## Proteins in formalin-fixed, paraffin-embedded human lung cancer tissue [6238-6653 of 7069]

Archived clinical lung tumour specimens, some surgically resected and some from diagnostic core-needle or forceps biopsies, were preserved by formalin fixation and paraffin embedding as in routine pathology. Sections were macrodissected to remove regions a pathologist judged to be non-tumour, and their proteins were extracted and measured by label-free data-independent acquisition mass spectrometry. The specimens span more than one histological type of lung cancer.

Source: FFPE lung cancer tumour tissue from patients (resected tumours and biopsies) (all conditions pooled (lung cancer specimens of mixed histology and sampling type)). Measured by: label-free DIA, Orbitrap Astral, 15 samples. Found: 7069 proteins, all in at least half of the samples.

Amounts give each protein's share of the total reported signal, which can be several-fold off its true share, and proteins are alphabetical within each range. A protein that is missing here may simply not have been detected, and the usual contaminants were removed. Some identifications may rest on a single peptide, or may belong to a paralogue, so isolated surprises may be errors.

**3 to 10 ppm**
Symbol,Protein name
ADAM15,Disintegrin and metalloproteinase domain-containing protein 15
ADAP2,Arf-GAP with dual PH domain-containing protein 2
AK6,Adenylate kinase isoenzyme 6
AKAP8L,A-kinase anchor protein 8-like
AKAP9,A-kinase anchor protein 9
AKT2,RAC-beta serine/threonine-protein kinase
ALKBH3,Alpha-ketoglutarate-dependent dioxygenase alkB homolog 3
AMACR,Alpha-methylacyl-CoA racemase
AMZ2,Archaemetzincin-2
ANAPC2,Anaphase-promoting complex subunit 2
ANLN,Anillin
AP5B1,AP-5 complex subunit beta-1
AP5Z1,AP-5 complex subunit zeta-1
ARHGAP26,Rho GTPase-activating protein 26
ARHGAP44,Rho GTPase-activating protein 44
ARHGEF18,Rho guanine nucleotide exchange factor 18
ARSL,Arylsulfatase L
ASB9,Ankyrin repeat and SOCS box protein 9
ATP9A,Probable phospholipid-transporting ATPase IIA
ATXN1L,Ataxin-1-like
BAG5,BAG family molecular chaperone regulator 5
BICC1,Protein bicaudal C homolog 1
BIRC2,Baculoviral IAP repeat-containing protein 2
BNIP3,BCL2/adenovirus E1B 19 kDa protein-interacting protein 3
BRAF,Serine/threonine-protein kinase B-raf
C11orf52,Uncharacterized protein C11orf52
C17orf75,Protein Njmu-R1
C1orf122,Uncharacterized protein C1orf122
C1orf210,Type III endosome membrane protein TEMP
C1orf87,Uncharacterized protein C1orf87
C9orf78,Splicing factor C9orf78
CAMKK2,Calcium/calmodulin-dependent protein kinase kinase 2
CCDC137,Coiled-coil domain-containing protein 137
CCPG1,Cell cycle progression protein 1
CD33,Myeloid cell surface antigen CD33
CD3D,T-cell surface glycoprotein CD3 delta chain
CDC34,Ubiquitin-conjugating enzyme E2 R1
CDK18,Cyclin-dependent kinase 18
CEBPD,CCAAT/enhancer-binding protein delta
CENPV,Centromere protein V
CETN3,Centrin-3
CFAP36,Cilia- and flagella-associated protein 36
CGNL1,Cingulin-like protein 1
CHD1,Chromodomain-helicase-DNA-binding protein 1
CHD2,Chromodomain-helicase-DNA-binding protein 2
CHD8,Chromodomain-helicase-DNA-binding protein 8
CHRAC1,Chromatin accessibility complex protein 1
CHUK,Inhibitor of nuclear factor kappa-B kinase subunit alpha
CILP,Cartilage intermediate layer protein 1
CIZ1,Cip1-interacting zinc finger protein
CLDN18,Claudin-18
CLDN4,Claudin-4
CMTM3,CKLF-like MARVEL transmembrane domain-containing protein 3
CNOT10,CCR4-NOT transcription complex subunit 10
COL6A5,Collagen alpha-5(VI) chain
CRYBG1,Beta/gamma crystallin domain-containing protein 1
CSRP3,Cysteine and glycine-rich protein 3
CTNNBIP1,Beta-catenin-interacting protein 1
CYB561,Transmembrane ascorbate-dependent reductase CYB561
CYP4X1,Cytochrome P450 4X1
DAAM2,Disheveled-associated activator of morphogenesis 2
DDX31,ATP-dependent DNA helicase DDX31
DDX51,ATP-dependent RNA helicase DDX51
DENND4A,C-myc promoter-binding protein
DENND6A,Protein DENND6A
DHX58,ATP-dependent RNA helicase DHX58
DIPK2A,Divergent protein kinase domain 2A
DMAC2,Distal membrane-arm assembly complex protein 2
DNAJB14,DnaJ homolog subfamily B member 14
DPF2,Zinc finger protein ubi-d4
DPY19L3,Protein C-mannosyl-transferase DPY19L3
DYM,Dymeclin
EFHD1,EF-hand domain-containing protein D1
EHBP1,EH domain-binding protein 1
EIF2AK4,eIF-2-alpha kinase GCN2
ELF1,ETS-related transcription factor Elf-1
ENDOG,"Endonuclease G, mitochondrial"
EPC1,Enhancer of polycomb homolog 1
EPM2AIP1,EPM2A-interacting protein 1
EPSTI1,Epithelial-stromal interaction protein 1
ERC1,ELKS/Rab6-interacting/CAST family member 1
ERCC2,General transcription and DNA repair factor IIH helicase subunit XPD
ERCC6,"ERCC excision repair 6, chromatin remodeling factor"
EVI5,Ecotropic viral integration site 5 protein homolog
FGD3,"FYVE, RhoGEF and PH domain-containing protein 3"
FGD5,"FYVE, RhoGEF and PH domain-containing protein 5"
FHDC1,FH2 domain-containing protein 1
FMNL3,Formin-like protein 3
FOLH1,Glutamate carboxypeptidase 2
GAMT,Guanidinoacetate N-methyltransferase
GAP43,Neuromodulin
GEMIN6,Gem-associated protein 6
GFM2,"Ribosome-releasing factor 2, mitochondrial"
GIGYF1,GRB10-interacting GYF protein 1
GNPNAT1,Glucosamine 6-phosphate N-acetyltransferase
GNPTAB,N-acetylglucosamine-1-phosphotransferase subunits alpha/beta
GOLGA1,Golgin subfamily A member 1
GPALPP1,GPALPP motifs-containing protein 1
GRAMD1A,Protein Aster-A
GSK3B,Glycogen synthase kinase-3 beta
GTPBP1,GTP-binding protein 1
GTPBP10,GTP-binding protein 10
H1-1,Histone H1.1
HIRIP3,HIRA-interacting protein 3
HKDC1,Hexokinase HKDC1
HLA-DMA,"HLA class II histocompatibility antigen, DM alpha chain"
HLA-DQB2,"HLA class II histocompatibility antigen, DQ beta 2 chain"
HOMER1,Homer protein homolog 1
HSD17B7,3-keto-steroid reductase/17-beta-hydroxysteroid dehydrogenase 7
ICA1,Islet cell autoantigen 1
IFI44,Interferon-induced protein 44
IFNGR1,Interferon gamma receptor 1
IFT46,Intraflagellar transport protein 46 homolog
INPP5A,Inositol polyphosphate-5-phosphatase A
INPP5K,Inositol polyphosphate 5-phosphatase K
INTS10,Integrator complex subunit 10
INTS14,Integrator complex subunit 14
INTS8,Integrator complex subunit 8
IPO11,Importin-11
ITGA7,Integrin alpha-7
KANK4,KN motif and ankyrin repeat domain-containing protein 4
KAT5,Histone acetyltransferase KAT5
KDM3B,Lysine-specific demethylase 3B
KIAA1671,Uncharacterized protein KIAA1671
KMT2A,Histone-lysine N-methyltransferase 2A
LARP4,La-related protein 4
LARP4B,La-related protein 4B
LENG1,Leukocyte receptor cluster member 1
LLGL1,Lethal(2) giant larvae protein homolog 1
LOXL1,Lysyl oxidase homolog 1
LPGAT1,Acyl-CoA:lysophosphatidylglycerol acyltransferase 1
LPIN2,Phosphatidate phosphatase LPIN2
LPIN3,Phosphatidate phosphatase LPIN3
LYAR,Cell growth-regulating nucleolar protein
LYRM1,LYR motif-containing protein 1
MAGI3,"Membrane-associated guanylate kinase, WW and PDZ domain-containing protein 3"
MAN2B2,Epididymis-specific alpha-mannosidase
MANEA,"Glycoprotein endo-alpha-1,2-mannosidase"
MAP1A,Microtubule-associated protein 1A
MAP2K6,Dual specificity mitogen-activated protein kinase kinase 6
MAP3K20,Mitogen-activated protein kinase kinase kinase 20
MAPK7,Mitogen-activated protein kinase 7
MAPKAP1,Target of rapamycin complex 2 subunit MAPKAP1
MAZ,Myc-associated zinc finger protein
MB,Myoglobin
MED24,Mediator of RNA polymerase II transcription subunit 24
MED27,Mediator of RNA polymerase II transcription subunit 27
MEN1,Menin
MGAT5,"Alpha-1,6-mannosylglycoprotein 6-beta-N-acetylglucosaminyltransferase A"
MIER1,Mesoderm induction early response protein 1
MIOS,GATOR2 complex protein MIOS
MLH1,DNA mismatch repair protein Mlh1
MORF4L1,Mortality factor 4-like protein 1
MPEG1,Macrophage-expressed gene 1 protein
MRPL34,Large ribosomal subunit protein bL34m
MSH2,DNA mismatch repair protein Msh2
MSH6,DNA mismatch repair protein Msh6
MSTO1,Protein misato homolog 1
MTERF4,"Transcription termination factor 4, mitochondrial"
MTFMT,"Methionyl-tRNA formyltransferase, mitochondrial"
MTMR3,"Phosphatidylinositol-3,5-bisphosphate 3-phosphatase MTMR3"
MYO19,Unconventional myosin-XIX
NAA16,"N-alpha-acetyltransferase 16, NatA auxiliary subunit"
NAA30,N-alpha-acetyltransferase 30
NCAM1,Neural cell adhesion molecule 1
NCOA1,Nuclear receptor coactivator 1
NCOA2,Nuclear receptor coactivator 2
NCOA3,Nuclear receptor coactivator 3
NCOA7,Nuclear receptor coactivator 7
NF1,Neurofibromin
NMNAT1,Nicotinamide/nicotinic acid mononucleotide adenylyltransferase 1
NOC3L,Nucleolar complex protein 3 homolog
NOL3,Nucleolar protein 3
NPHS2,Podocin
NR2C2AP,Nuclear receptor 2C2-associated protein
NSD3,Histone-lysine N-methyltransferase NSD3
NSL1,Kinetochore-associated protein NSL1 homolog
NSUN5,28S rRNA (cytosine-C(5))-methyltransferase
NT5C3B,7-methylguanosine phosphate-specific 5'-nucleotidase
NTN4,Netrin-4
NUFIP2,FMR1-interacting protein NUFIP2
OAS1,2'-5'-oligoadenylate synthase 1
OGFR,Opioid growth factor receptor
OSBPL3,Oxysterol-binding protein-related protein 3
OSGEPL1,"tRNA N6-adenosine threonylcarbamoyltransferase, mitochondrial"
OXNAD1,Oxidoreductase NAD-binding domain-containing protein 1
P3H3,Prolyl 3-hydroxylase 3
PAK1IP1,p21-activated protein kinase-interacting protein 1
PAN2,PAN2-PAN3 deadenylation complex catalytic subunit PAN2
PARG,Poly(ADP-ribose) glycohydrolase
PBX1,Pre-B-cell leukemia transcription factor 1
PCDH1,Protocadherin-1
PDCD11,Protein RRP5 homolog
PDPN,Podoplanin
PDRG1,p53 and DNA damage-regulated protein 1
PDZD11,PDZ domain-containing protein 11
PEX6,Peroxisomal ATPase PEX6
PHAX,Phosphorylated adapter RNA export protein
PHF10,PHD finger protein 10
PI4KB,Phosphatidylinositol 4-kinase beta
PIGO,"GPI ethanolamine phosphate transferase 3, catalytic subunit"
PIGU,GPI-anchor transamidase component PIGU
PIK3R4,Phosphoinositide 3-kinase regulatory subunit 4
PIKFYVE,1-phosphatidylinositol 3-phosphate 5-kinase
PISD,"Phosphatidylserine decarboxylase proenzyme, mitochondrial"
PLAU,Urokinase-type plasminogen activator
PLEKHO1,Pleckstrin homology domain-containing family O member 1
PLIN2,Perilipin-2
PMM1,Phosphomannomutase 1
POGZ,Pogo transposable element with ZNF domain
POLG,DNA polymerase subunit gamma-1
POLR2I,DNA-directed RNA polymerase II subunit RPB9
POP4,Ribonuclease P protein subunit p29
PPFIA1,Liprin-alpha-1
PPFIBP2,Liprin-beta-2
PPP4R3B,Serine/threonine-protein phosphatase 4 regulatory subunit 3B
PRKAB2,5'-AMP-activated protein kinase subunit beta-2
PRKACB,cAMP-dependent protein kinase catalytic subunit beta
PRPF38A,Pre-mRNA-splicing factor 38A
PRPF39,Pre-mRNA-processing factor 39
PRRC2A,Protein PRRC2A
PRRC2C,Protein PRRC2C
PRSS23,Serine protease 23
PRUNE1,Exopolyphosphatase PRUNE1
PSMG3,Proteasome assembly chaperone 3
PTAR1,Protein prenyltransferase alpha subunit repeat-containing protein 1
PTPN9,Tyrosine-protein phosphatase non-receptor type 9
RAB2B,Ras-related protein Rab-2B
RANBP10,Ran-binding protein 10
RASAL1,RasGAP-activating-like protein 1
RBFA,"Putative ribosome-binding factor A, mitochondrial"
RBMXL2,"RNA-binding motif protein, X-linked-like-2"
RBSN,Rabenosyn-5
RELCH,RAB11-binding protein RELCH
RILP,Rab-interacting lysosomal protein
RILPL2,RILP-like protein 2
RIN3,Ras and Rab interactor 3
RIOX2,Ribosomal oxygenase 2
RNASEH2B,Ribonuclease H2 subunit B
RNF126,E3 ubiquitin-protein ligase RNF126
RNF135,E3 ubiquitin-protein ligase RNF135
RNF141,RING finger protein 141
RPAP2,Putative RNA polymerase II subunit B1 CTD phosphatase RPAP2
RPF1,Ribosome production factor 1
RPS19BP1,Active regulator of SIRT1
RPS6KB2,Ribosomal protein S6 kinase beta-2
RRP8,Ribosomal RNA-processing protein 8
RSBN1L,Lysine-specific demethylase RSBN1L
RUFY3,Protein RUFY3
RXRB,Retinoic acid receptor RXR-beta
SAMD4B,Protein Smaug homolog 2
SAP130,Histone deacetylase complex subunit SAP130
SARM1,NAD(+) hydrolase SARM1
SASH3,SAM and SH3 domain-containing protein 3
SBF1,Myotubularin-related protein 5
SCAF8,SR-related and CTD-associated factor 8
SCG3,Secretogranin-3
SCN7A,Sodium channel protein type 7 subunit alpha
SEMA4B,Semaphorin-4B
SENP1,Sentrin-specific protease 1
SERPINE2,Glia-derived nexin
SFSWAP,"Splicing factor, suppressor of white-apricot homolog"
SH3RF1,E3 ubiquitin-protein ligase SH3RF1
SHOC2,Leucine-rich repeat protein SHOC-2
SIGLEC1,Sialoadhesin
SIN3B,Paired amphipathic helix protein Sin3b
SLAIN2,SLAIN motif-containing protein 2
SLC12A7,Solute carrier family 12 member 7
SLC27A1,Long-chain fatty acid transport protein 1
SLC29A1,Equilibrative nucleoside transporter 1
SLC37A4,Glucose-6-phosphate exchanger SLC37A4
SLC39A11,Zinc transporter ZIP11
SLC39A6,Zinc transporter ZIP6
SLCO3A1,Solute carrier organic anion transporter family member 3A1
SMC4,Structural maintenance of chromosomes protein 4
SMC5,Structural maintenance of chromosomes protein 5
SMPD2,Sphingomyelin phosphodiesterase 2
SMYD3,Histone-lysine N-methyltransferase SMYD3
SNED1,"Sushi, nidogen and EGF-like domain-containing protein 1"
SNIP1,Smad nuclear-interacting protein 1
SNX29,Sorting nexin-29
SNX33,Sorting nexin-33
SP110,Sp110 nuclear body protein
SPAG7,Sperm-associated antigen 7
STEAP2,Metalloreductase STEAP2
TAF5L,TAF5-like RNA polymerase II p300/CBP-associated factor-associated factor 65 kDa subunit 5L
TBC1D8B,TBC1 domain family member 8B
TCAF1,TRPM8 channel-associated factor 1
TDRP,Testis development-related protein
TEP1,Telomerase protein component 1
THADA,tRNA (32-2'-O)-methyltransferase regulator THADA
TJP3,Tight junction protein ZO-3
TM7SF3,Transmembrane 7 superfamily member 3
TMEM131,Transmembrane protein 131
TNS4,Tensin-4
TOM1L1,TOM1-like protein 1
TP53BP2,Apoptosis-stimulating of p53 protein 2
TPD52L1,Tumor protein D53
TPRN,Taperin
TRIAP1,TP53-regulated inhibitor of apoptosis 1
TRPM4,Transient receptor potential cation channel subfamily M member 4
TSC2,Tuberin
TSC22D2,TSC22 domain family protein 2
TSPAN4,Tetraspanin-4
TSPYL1,Testis-specific Y-encoded-like protein 1
TSPYL5,Testis-specific Y-encoded-like protein 5
TTC13,Tetratricopeptide repeat protein 13
TTC27,Tetratricopeptide repeat protein 27
TTC39B,Tetratricopeptide repeat protein 39B
TTI1,TELO2-interacting protein 1 homolog
TUBA8,Tubulin alpha-8 chain
TUBAL3,Tubulin alpha chain-like 3
TUFT1,Tuftelin
UBAC1,Ubiquitin-associated domain-containing protein 1
UBN2,Ubinuclein-2
UBTD2,Ubiquitin domain-containing protein 2
UCK1,Uridine-cytidine kinase 1
UEVLD,Ubiquitin-conjugating enzyme E2 variant 3
UIMC1,BRCA1-A complex subunit RAP80
UNC119,Protein unc-119 homolog A
USP16,Ubiquitin carboxyl-terminal hydrolase 16
USP25,Ubiquitin carboxyl-terminal hydrolase 25
USP40,Ubiquitin carboxyl-terminal hydrolase 40
UTP6,U3 small nucleolar RNA-associated protein 6 homolog
VCPIP1,Deubiquitinating protein VCPIP1
VGLL4,Transcription cofactor vestigial-like protein 4
VPS13A,Intermembrane lipid transfer protein VPS13A
VPS8,Vacuolar protein sorting-associated protein 8 homolog
VSNL1,Visinin-like protein 1
WDR45B,WD repeat domain phosphoinositide-interacting protein 3
WDR46,WD repeat-containing protein 46
WDR75,WD repeat-containing protein 75
WDR81,WD repeat-containing protein 81
WNT11,Protein Wnt-11
XRCC4,DNA repair protein XRCC4
ZNF362,Zinc finger protein 362
ZNF598,E3 ubiquitin-protein ligase ZNF598
ZNF688,Zinc finger protein 688
ZW10,Centromere/kinetochore protein zw10 homolog

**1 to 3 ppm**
Gene name,Protein name
ACOX2,Peroxisomal acyl-coenzyme A oxidase 2
ADAM17,Disintegrin and metalloproteinase domain-containing protein 17
ADAMTS16,A disintegrin and metalloproteinase with thrombospondin motifs 16
ADGRF5,Adhesion G protein-coupled receptor F5
AFAP1L2,Actin filament-associated protein 1-like 2
ALOX15B,Polyunsaturated fatty acid lipoxygenase ALOX15B
AOAH,Acyloxyacyl hydrolase
APOOL,MICOS complex subunit MIC27
ARHGAP12,Rho GTPase-activating protein 12
ARHGEF17,Rho guanine nucleotide exchange factor 17
ARRDC1,Arrestin domain-containing protein 1
BCAS3,BCAS3 microtubule associated cell migration factor
C1QTNF5,Complement C1q tumor necrosis factor-related protein 5
CCDC88B,Coiled-coil domain-containing protein 88B
CD300A,CMRF35-like molecule 8
CDKN2A,cyclin dependent kinase inhibitor 2A
CEBPA,CCAAT/enhancer-binding protein alpha
CHI3L1,Chitinase-3-like protein 1
CLCNKB,Chloride channel protein ClC-Kb
DUSP12,Dual specificity protein phosphatase 12
FAM169A,Soluble lamin-associated protein of 75 kDa
FBXO3,F-box only protein 3
FBXO38,F-box only protein 38
FCRL5,Fc receptor-like protein 5
FIG4,Polyphosphoinositide phosphatase
GGACT,Gamma-glutamylaminecyclotransferase
GP9,Platelet glycoprotein IX
GPHN,Gephyrin
GTF3C4,General transcription factor 3C polypeptide 4
HEATR1,HEAT repeat-containing protein 1
HEATR6,HEAT repeat-containing protein 6
HEPH,Hephaestin
INPP4B,Inositol polyphosphate 4-phosphatase type II
ISOC2,Isochorismatase domain-containing protein 2
ITGA9,Integrin alpha-9
ITPR1,"Inositol 1,4,5-trisphosphate-gated calcium channel ITPR1"
JAM2,Junctional adhesion molecule B
KIF1C,Kinesin-like protein KIF1C
KPNA1,Importin subunit alpha-5
MAGED1,Melanoma-associated antigen D1
MAP4K2,Mitogen-activated protein kinase kinase kinase kinase 2
MBD1,Methyl-CpG-binding domain protein 1
METTL3,N(6)-adenosine-methyltransferase catalytic subunit METTL3
MFNG,"Beta-1,3-N-acetylglucosaminyltransferase manic fringe"
MIS12,Protein MIS12 homolog
MOV10,Helicase MOV-10
MRPS18B,Small ribosomal subunit protein mS40
NADK,NAD kinase
NEDD1,Protein NEDD1
NOC4L,Nucleolar complex protein 4 homolog
NOG,Noggin
PHAF1,Phagosome assembly factor 1
PHYHD1,Phytanoyl-CoA dioxygenase domain-containing protein 1
PLEKHG3,Pleckstrin homology domain-containing family G member 3
PM20D2,Xaa-Arg dipeptidase
PRKCZ,Protein kinase C zeta type
RAP1GAP,Rap1 GTPase-activating protein 1
RBP5,Retinol-binding protein 5
SBSPON,Somatomedin-B and thrombospondin type-1 domain-containing protein
SGSM3,Small G protein signaling modulator 3
SIGIRR,Single Ig IL-1-related receptor
SLC16A1,Monocarboxylate transporter 1
SLC30A5,Proton-coupled zinc antiporter SLC30A5
SMG1,Serine/threonine-protein kinase SMG1
SMYD5,Protein-lysine N-trimethyltransferase SMYD5
SSH1,Protein phosphatase Slingshot homolog 1
STARD5,StAR-related lipid transfer protein 5
SYS1,Protein SYS1 homolog
THBD,Thrombomodulin
TNRC18,Trinucleotide repeat-containing gene 18 protein
TRIM5,Tripartite motif-containing protein 5
TTC28,Tetratricopeptide repeat protein 28
UBAP2,Ubiquitin-associated protein 2
UBR2,E3 ubiquitin-protein ligase UBR2
ZBTB20,Zinc finger and BTB domain-containing protein 20
ZNF609,Zinc finger protein 609
ZNHIT2,Zinc finger HIT domain-containing protein 2